pyrB – Aspartate carbamoyltransferase catalytic subunit, Bacteroides thetaiotaomicron

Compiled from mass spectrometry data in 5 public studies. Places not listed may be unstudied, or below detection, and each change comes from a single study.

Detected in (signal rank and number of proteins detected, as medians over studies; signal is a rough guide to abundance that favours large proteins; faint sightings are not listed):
• cultured cells (Bacteroides thetaiotaomicron with Agathobacter rectalis); rank 480 of 2000 (1 study)
• cultured cells; rank 500 of 1900 (4 studies, 260 to 520)

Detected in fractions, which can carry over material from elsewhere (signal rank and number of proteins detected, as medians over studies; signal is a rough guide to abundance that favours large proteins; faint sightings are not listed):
• cultured cells, membranes; rank 770 of 3200 (1 study)